## REEP5, Receptor expression-enhancing protein, Gallus gallus

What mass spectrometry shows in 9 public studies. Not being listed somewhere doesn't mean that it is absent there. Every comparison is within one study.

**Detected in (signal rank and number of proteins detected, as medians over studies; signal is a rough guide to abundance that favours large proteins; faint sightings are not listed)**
embryonic fibroblasts: no. 290 of 2300 (1 study)
chondrogenic micromass culture: no. 960 of 5900 (1 study)
breast muscle: no. 570 of 1300 (1 study)
DT40 cells: no. 1200 of 5100 (2 studies, 1100 to 1300)
brain: no. 1800 of 6300 (1 study)
midbrain: no. 2300 of 5800 (1 study)
liver: no. 2200 of 5300 (1 study)
bursa of Fabricius (Gallus gallus with Reticuloendotheliosis virus): no. 3200 of 5600 (1 study)

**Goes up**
day 15 vs day 1 of chondrogenic culture — chondrogenic micromass cultures from chicken embryonic limb bud chondroprogenitor cells — 3.7-fold (n=3)
day 6 vs day 1 of chondrogenic culture — chondrogenic micromass cultures from chicken embryonic limb bud chondroprogenitor cells — 2.7-fold (n=3)